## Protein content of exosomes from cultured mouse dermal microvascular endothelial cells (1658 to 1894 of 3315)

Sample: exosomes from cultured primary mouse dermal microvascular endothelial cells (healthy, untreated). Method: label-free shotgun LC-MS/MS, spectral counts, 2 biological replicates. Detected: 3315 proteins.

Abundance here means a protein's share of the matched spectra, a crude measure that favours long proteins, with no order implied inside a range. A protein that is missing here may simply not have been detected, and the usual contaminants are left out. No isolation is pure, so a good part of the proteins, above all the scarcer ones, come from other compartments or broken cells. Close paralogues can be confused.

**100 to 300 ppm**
Arf-GAP with coiled-coil, ANK repeat and PH domain-containing protein 1 (Acap1): annotated in: recycling endosome membrane; Acyl-coenzyme A synthetase ACSM5, mitochondrial (Acsm5): annotated in: mitochondrion; Actin, alpha cardiac muscle 1 (Actc1/Acta1): annotated in: cytoplasm and cytoskeleton; Disintegrin and metalloproteinase domain-containing protein 29 (Adam29): annotated in: membrane; A disintegrin and metalloproteinase with thrombospondin motifs 18 (Adamts18): annotated in: secreted and extracellular space; ADAMTS-like protein 1 (Adamtsl1): annotated in: secreted and extracellular space; Mitochondrial inner membrane m-AAA protease component AFG3L1 (Afg3l1): annotated in: mitochondrion; A-kinase anchor protein 3 (Akap3): annotated in: cytoplasmic vesicle and secretory vesicle; Aldehyde dehydrogenase family 3 member A2 (Aldh3a2): annotated in: membrane and microsome membrane; ALK tyrosine kinase receptor (Alk): annotated in: cell membrane; APC membrane recruitment protein 2 (Amer2): annotated in: cell membrane; Ankyrin repeat domain-containing protein 26 (Ankrd26): annotated in: cytoplasm and cytosol; Ankyrin repeat domain-containing protein 55 (Ankrd55); Anoctamin-1 (Ano1): annotated in: apical cell membrane and presynapse; Aldehyde oxidase 1 (Aox1): annotated in: cytoplasm; AP-2 complex subunit sigma (Ap2s1): annotated in: cell membrane and membrane; Rho GTPase-activating protein 23 (Arhgap23); Rho GTPase-activating protein 28 (Arhgap28); Actin-related protein 2/3 complex subunit 5 (Arpc5): annotated in: cytoplasm and cytoskeleton; Arf-GAP with SH3 domain, ANK repeat and PH domain-containing protein 1 (Asap1): annotated in: cytoplasm and membrane; Astrotactin-1 (Astn1): annotated in: cell membrane and perikaryon; Astrotactin-2 (Astn2): annotated in: membrane and perikaryon.
Cysteine protease ATG4D (Atg4d): annotated in: cytoplasm and mitochondrion; Sarcoplasmic/endoplasmic reticulum calcium ATPase 3 (Atp2a3): annotated in: endoplasmic reticulum and sarcoplasmic reticulum membrane; Phospholipid-transporting ATPase IB (Atp8a2): annotated in: membrane and Golgi; Serine/threonine-protein kinase ATR (Atr): annotated in: nucleus and chromosome; Ataxin-2 (Atxn2): annotated in: cytoplasm; BEN domain-containing protein 3 (Bend3): annotated in: nucleus and nucleolus; Bridge-like lipid transfer protein family member 2 (Bltp2): annotated in: cell membrane and endoplasmic reticulum; Bone morphogenetic protein 10 (Bmp10): annotated in: secreted; Protein BNIP5 (Bnip5); C2 domain-containing protein 3 (C2cd3): annotated in: cytoplasm and cytoskeleton; Calreticulin (Calr): annotated in: endoplasmic reticulum and cytoplasm; Calcium-regulated heat stable protein 1 (Carhsp1): annotated in: cytoplasm and p-body; Caskin-2 (Caskin2): annotated in: cytoplasm; Caspase-9 (Casp9); Coiled-coil domain-containing protein 171 (Ccdc171); Coiled-coil domain-containing protein 22 (Ccdc22): annotated in: endosome and cytoplasm; CCN family member 1 (Ccn1): annotated in: secreted; CD27 antigen (Cd27): annotated in: cell membrane; Macrosialin (Cd68): annotated in: endosome membrane and lysosome; Hsp90 co-chaperone Cdc37 (Cdc37): annotated in: cytoplasm; Cell division control protein 6 homolog (Cdc6): annotated in: nucleus and cytoplasm; Parafibromin (Cdc73): annotated in: nucleus.
Protein CDV3 (Cdv3): annotated in: cytoplasm; CCAAT/enhancer-binding protein zeta (Cebpz): annotated in: nucleus; Centromere-associated protein E (Cenpe): annotated in: cytoplasm and cytoskeleton; Centrosomal protein of 89 kDa (Cep89): annotated in: cytoplasm and cytosol; Cytoskeleton-associated protein 2-like (Ckap2l): annotated in: cytoplasm and cytoskeleton; CCR4-NOT transcription complex subunit 1 (Cnot1): annotated in: cytoplasm and p-body; Conserved oligomeric Golgi complex subunit 1 (Cog1): annotated in: Golgi; Collagen alpha-1(XXVII) chain (Col27a1): annotated in: secreted and extracellular space; Collagen alpha-1(II) chain (Col2a1): annotated in: secreted and extracellular space; Collagen alpha-1(III) chain (Col3a1): annotated in: secreted and extracellular space; Collagen alpha-4(IV) chain (Col4a4): annotated in: secreted and extracellular space; Coatomer subunit gamma-2 (Copg2): annotated in: cytoplasm and cytosol; Carbamoyl-phosphate synthase [ammonia], mitochondrial (Cps1): annotated in: mitochondrion and nucleus; Protein crumbs homolog 1 (Crb1): annotated in: apical cell membrane and secreted; Lysosomal protective protein (Ctsa): annotated in: lysosome; Procathepsin L (Ctsl): annotated in: lysosome and apical cell membrane; Cullin-7 (Cul7): annotated in: cytoplasm and cytoskeleton; D-2-hydroxyglutarate dehydrogenase, mitochondrial (D2hgdh): annotated in: mitochondrion; Protein DBF4 homolog A (Dbf4): annotated in: nucleus; Probable ATP-dependent RNA helicase DDX17 (Ddx17): annotated in: nucleus and nucleolus; ATP-dependent RNA helicase DDX19A (Ddx19a): annotated in: cytoplasm and nucleus; ATP-dependent RNA helicase DDX24 (Ddx24): annotated in: cytoplasm and nucleus.
DENN domain-containing protein 5A (Dennd5a): annotated in: Golgi; ATP-dependent RNA helicase DHX29 (Dhx29): annotated in: cytoplasm; Dynein axonemal heavy chain 2 (Dnah2): annotated in: cytoplasm and cytoskeleton; Dedicator of cytokinesis protein 11 (Dock11); Dipeptidyl peptidase 3 (Dpp3): annotated in: cytoplasm and cytosol; E2F-associated phosphoprotein (Eapp): annotated in: cytoplasm and nucleus; Tumor necrosis factor receptor superfamily member 27 (Eda2r): annotated in: membrane; Elongation factor 1-delta (Eef1d): annotated in: nucleus; EH domain-binding protein 1 (Ehbp1): annotated in: cytoplasm and membrane; EH domain-binding protein 1-like protein 1 (Ehbp1l1): annotated in: endosome and recycling endosome; Interferon-induced, double-stranded RNA-activated protein kinase (Eif2ak2): annotated in: cytoplasm and nucleus; Eukaryotic translation initiation factor 3 subunit H (Eif3h): annotated in: cytoplasm; Eukaryotic translation initiation factor 3 subunit M (Eif3m): annotated in: cytoplasm; Endonuclease domain-containing 1 protein (Endod1): annotated in: secreted; Estrogen receptor beta (Esr2): annotated in: nucleus; EvC complex member EVC (Evc): annotated in: cell membrane and cytoplasm; Ecotropic viral integration site 5 protein (Evi5): annotated in: nucleus and cytoplasm; Exostosin-1 (Ext1): annotated in: Golgi and endoplasmic reticulum; Fatty acid-binding protein 12 (Fabp12); Protein FAM135A (Fam135a); Protocadherin Fat 3 (Fat3): annotated in: membrane; rRNA 2'-O-methyltransferase fibrillarin (Fbl): annotated in: nucleus and nucleolus.
F-box only protein 30 (Fbxo30); Fasciculation and elongation protein zeta-2 (Fez2); Pre-mRNA 3'-end-processing factor FIP1 (Fip1l1): annotated in: nucleus; Peptidyl-prolyl cis-trans isomerase FKBP4 (Fkbp4): annotated in: cytoplasm and cytosol; Flavin-containing monooxygenase 5 (Fmo5): annotated in: microsome membrane and endoplasmic reticulum; Focadhesin (Focad): annotated in: cell junction and focal adhesion; Forkhead box protein O3 (Foxo3): annotated in: cytoplasm and cytosol; Extracellular matrix organizing protein FRAS1 (Fras1): annotated in: cell membrane; FERM domain-containing protein 4A (Frmd4a): annotated in: cytoplasm and cytoskeleton; Frizzled-7 (Fzd7): annotated in: cell membrane and endosome membrane; GTPase-activating protein and VPS9 domain-containing protein 1 (Gapvd1): annotated in: membrane and endosome; H/ACA ribonucleoprotein complex subunit 1 (Gar1): annotated in: nucleus and nucleolus; Growth arrest-specific protein 1 (Gas1): annotated in: cell membrane; Glutamate--cysteine ligase catalytic subunit (Gclc); GMP synthase [glutamine-hydrolyzing] (Gmps): annotated in: cytoplasm and cytosol; G patch domain-containing protein 3 (Gpatch3): annotated in: nucleus and cytoplasm; G protein-coupled receptor kinase 5 (Grk5): annotated in: cytoplasm and nucleus; Eukaryotic peptide chain release factor GTP-binding subunit ERF3B (Gspt2): annotated in: cytoplasm; General transcription factor II-I repeat domain-containing protein 1 (Gtf2ird1): annotated in: nucleus; General transcription factor 3C polypeptide 2 (Gtf3c2): annotated in: nucleus; GTP-binding protein 4 (Gtpbp4): annotated in: nucleus and nucleolus; Hepatoma-derived growth factor-related protein 2 (Hdgfl2): annotated in: cytoplasm and nucleus.
E3 ubiquitin-protein ligase HECTD1 (Hectd1); Probable E3 ubiquitin-protein ligase HECTD2 (Hectd2); Little elongation complex subunit 1 (Ice1): annotated in: nucleus and cajal body; Interleukin-4 receptor subunit alpha (Il4r): annotated in: cell membrane and secreted; Interleukin enhancer-binding factor 3 (Ilf3): annotated in: nucleus and nucleolus; IQ calmodulin-binding motif-containing protein 1 (Iqcb1): annotated in: cytoplasm and cytoskeleton; Immunity-related GTPase family M protein 1 (Irgm1): annotated in: Golgi and cell membrane; Potassium channel subfamily K member 13 (Kcnk13): annotated in: cell membrane; Kinesin-like protein KIF2A (Kif2a): annotated in: cytoplasm and cytoskeleton; Kinesin heavy chain isoform 5A (Kif5a): annotated in: cytoplasm and perinuclear region; Kelch-like protein 35 (Klhl35); Lipoma-preferred partner homolog (Lpp): annotated in: nucleus and cytoplasm; Leucine-rich repeat serine/threonine-protein kinase 2 (Lrrk2): annotated in: cytoplasmic vesicle and perikaryon; Luc7-like protein 3 (Luc7l3): annotated in: nucleus; Acyl-protein thioesterase 1 (Lypla1): annotated in: cytoplasm and cell membrane; Lysosomal alpha-mannosidase (Man2b1): annotated in: lysosome; Epididymis-specific alpha-mannosidase (Man2b2): annotated in: secreted; Microtubule-associated protein 10 (Map10): annotated in: cytoplasm and cytoskeleton; Microtubule-associated protein 1A (Map1a): annotated in: cytoplasm and cytoskeleton; DNA helicase MCM9 (Mcm9): annotated in: nucleus and chromosome; Protein MEMO1 (Memo1); Mesoderm induction early response protein 3 (Mier3): annotated in: nucleus.
Multimerin-1 (Mmrn1): annotated in: secreted; Metal-response element-binding transcription factor 2 (Mtf2): annotated in: nucleus; Protein MTSS 2 (Mtss2): annotated in: cytoplasm and cell projection; Myosin-6 (Myh6): annotated in: cytoplasm and myofibril; Unconventional myosin-If (Myo1f); Unconventional myosin-Ig (Myo1g): annotated in: cell membrane and cell projection; E3 ubiquitin-protein ligase NEDD4-like (Nedd4l): annotated in: cytoplasm and Golgi; Ninein-like protein (Ninl): annotated in: cytoplasm and cytoskeleton; Nipped-B-like protein (Nipbl): annotated in: nucleus and chromosome; Non-POU domain-containing octamer-binding protein (Nono): annotated in: nucleus and nucleolus; High affinity nerve growth factor receptor (Ntrk1): annotated in: cell membrane and early endosome membrane; Oxysterol-binding protein 1 (Osbp): annotated in: cytoplasm and cytosol; Serine/threonine-protein kinase OSR1 (Oxsr1): annotated in: cytoplasm; Paralemmin-1 (Palm): annotated in: cell membrane and cell projection; Palmdelphin (Palmd): annotated in: cytoplasm and cell projection; Protein mono-ADP-ribosyltransferase PARP12 (Parp12): annotated in: nucleus and Golgi; Myomegalin (Pde4dip): annotated in: cytoplasm and cytoskeleton; Inactive tyrosine-protein kinase PEAK1 (Peak1): annotated in: cytoplasm and cytoskeleton; Phosphatase and actin regulator 3 (Phactr3): annotated in: nucleus; Pleckstrin homology-like domain family B member 2 (Phldb2): annotated in: cytoplasm and membrane; Phosphatidylinositol-binding clathrin assembly protein (Picalm): annotated in: cell membrane and membrane; Pleckstrin homology domain-containing family G member 5 (Plekhg5): annotated in: cytoplasm and perinuclear region.
Procollagen-lysine,2-oxoglutarate 5-dioxygenase 1 (Plod1): annotated in: rough endoplasmic reticulum membrane; Plexin-A3 (Plxna3): annotated in: cell membrane; DNA-directed RNA polymerase I subunit RPA2 (Polr1b): annotated in: nucleus and nucleolus; Periplakin (Ppl): annotated in: cell junction and desmosome; Serine/threonine-protein phosphatase 2A 55 kDa regulatory subunit B alpha isoform (Ppp2r2a); 5'-AMP-activated protein kinase catalytic subunit alpha-1 (Prkaa1): annotated in: cytoplasm and nucleus; Endothelial protein C receptor (Procr): annotated in: membrane; Neurotrypsin (Prss12): annotated in: secreted; Tyrosine-protein phosphatase non-receptor type 21 (Ptpn21): annotated in: cytoplasm and cytoskeleton; Receptor-type tyrosine-protein phosphatase-like N (Ptprn): annotated in: membrane and cytoplasmic vesicle; Ras-related protein Rab-34 (Rab34): annotated in: cytoplasm and Golgi; Ral GTPase-activating protein subunit alpha-2 (Ralgapa2): annotated in: cytoplasm; Histone-binding protein RBBP7 (Rbbp7): annotated in: nucleus; RNA-binding protein 41 (Rbm41); RNA-binding protein 44 (Rbm44): annotated in: cytoplasm; DNA-binding protein RFX6 (Rfx6): annotated in: nucleus; Guanine nucleotide exchange factor subunit RIC1 (Ric1): annotated in: cytoplasm and cytosol; Ribulose-phosphate 3-epimerase (Rpe); Large ribosomal subunit protein uL5 (Rpl11): annotated in: nucleus and nucleolus; Small ribosomal subunit protein uS10 (Rps20): annotated in: cytoplasm; Ribosomal protein S6 kinase alpha-3 (Rps6ka3): annotated in: nucleus and cytoplasm; RUN domain-containing protein 1 (Rundc1).
RuvB-like 2 (Ruvbl2): annotated in: nucleus and nucleoplasm; Protein S100-A16 (S100a16): annotated in: nucleus and nucleolus; Protein S100-A4 (S100a4): annotated in: secreted and nucleus; Phosphatidylinositol-3-phosphatase SAC1 (Sacm1l): annotated in: endoplasmic reticulum and Golgi; SANT and BTB domain regulator of class switch recombination (Sanbr); Spliceosome associated factor 3, U4/U6 recycling protein (Sart3): annotated in: nucleus and nucleoplasm; Scavenger receptor class F member 1 (Scarf1): annotated in: membrane; Sodium channel and clathrin linker 1 (Sclt1): annotated in: cytoplasm and cytoskeleton; Protein scribble homolog (Scrib): annotated in: cell membrane and cell junction; Transcriptional repressor scratch 2 (Scrt2): annotated in: nucleus; Semaphorin-3G (Sema3g): annotated in: secreted; SEC14 domain and spectrin repeat-containing protein 1 (Sestd1); Sideroflexin-3 (Sfxn3): annotated in: mitochondrion; Small glutamine-rich tetratricopeptide repeat-containing protein alpha (Sgta): annotated in: cytoplasm and nucleus; E3 ubiquitin-protein ligase SHPRH (Shprh); S-phase kinase-associated protein 1 (Skp1); ADP/ATP translocase 2 (Slc25a5): annotated in: mitochondrion and membrane; Equilibrative nucleoside transporter 1 (Slc29a1): annotated in: basolateral cell membrane and apical cell membrane; Choline transporter-like protein 1 (Slc44a1): annotated in: cell membrane and mitochondrion; Sodium- and chloride-dependent glycine transporter 1 (Slc6a9): annotated in: cell membrane; SWI/SNF-related matrix-associated actin-dependent regulator of chromatin subfamily A member 1 (Smarca1): annotated in: nucleus; SWI/SNF-related matrix-associated actin-dependent regulator of chromatin subfamily A member 2 (Smarca2): annotated in: nucleus.
Structural maintenance of chromosomes protein 2 (Smc2): annotated in: nucleus and cytoplasm; Cyclic GMP-AMP phosphodiesterase SMPDL3A (Smpdl3a): annotated in: secreted; Sorting nexin-12 (Snx12): annotated in: membrane; Sorbin and SH3 domain-containing protein 2 (Sorbs2): annotated in: cytoplasm and perinuclear region; STEAP1 protein (Steap1): annotated in: endosome membrane and cell membrane; Serine/threonine-protein kinase 10 (Stk10): annotated in: cell membrane; Stathmin (Stmn1): annotated in: cytoplasm and cytoskeleton; Syntaxin-binding protein 2 (Stxbp2); KICSTOR complex protein SZT2 (Szt2): annotated in: lysosome and peroxisome; Transcription initiation factor TFIID subunit 5 (Taf5): annotated in: nucleus; TAR DNA-binding protein 43 (Tardbp): annotated in: nucleus and cytoplasm; TBC1 domain family member 10B (Tbc1d10b): annotated in: cytoplasm; Peroxynitrite isomerase THAP4 (Thap4): annotated in: cytoplasm and nucleus; Thrombospondin-1 (Thbs1): annotated in: secreted and cell surface; Thimet oligopeptidase (Thop1): annotated in: cytoplasm; Tolloid-like protein 1 (Tll1): annotated in: secreted; Transmembrane emp24 domain-containing protein 9 (Tmed9): annotated in: endoplasmic reticulum and Golgi; Transmembrane protein 132D (Tmem132d): annotated in: membrane; DNA topoisomerase 2-alpha (Top2a): annotated in: cytoplasm and nucleus; E3 ubiquitin/ISG15 ligase TRIM25 (Trim25): annotated in: cytoplasm and stress granule; Probable E3 ubiquitin-protein ligase TRIML1 (Triml1); Cdc42-interacting protein 4 (Trip10): annotated in: cytoplasm and cytoskeleton.
Translin-associated factor X-interacting protein 1 (Tsnaxip1): annotated in: cytoplasm and perinuclear region; Tubulin beta-2A chain (Tubb2a/Tubb2b): annotated in: cytoplasm and cytoskeleton; Thioredoxin-like protein 1 (Txnl1): annotated in: cytoplasm and nucleus; Ubiquitin-protein ligase E3C (Ube3c); E3 ubiquitin-protein ligase UBR1 (Ubr1): annotated in: cytoplasm and cytosol; UTP--glucose-1-phosphate uridylyltransferase (Ugp2): annotated in: cytoplasm; Protein unc-45 homolog B (Unc45b): annotated in: cytoplasm and myofibril; Ubiquitin carboxyl-terminal hydrolase 14 (Usp14): annotated in: cytoplasm and cell membrane; Syndetin (Vps50): annotated in: recycling endosome and membrane; Vacuolar protein sorting-associated protein 8 homolog (Vps8); WD repeat-containing protein 62 (Wdr62): annotated in: nucleus and cytoplasm; WD repeat-containing protein 81 (Wdr81): annotated in: early endosome membrane and late endosome membrane; YEATS domain-containing protein 2 (Yeats2): annotated in: nucleus; Zinc finger protein 106 (Znf106): annotated in: nucleus and nucleolus; Zinc finger protein 142 (Znf142): annotated in: nucleus; Zinc finger protein 532 (Znf532): annotated in: nucleus; E3 ubiquitin-protein ligase ZNF598 (Znf598): annotated in: cytoplasm and cytosol.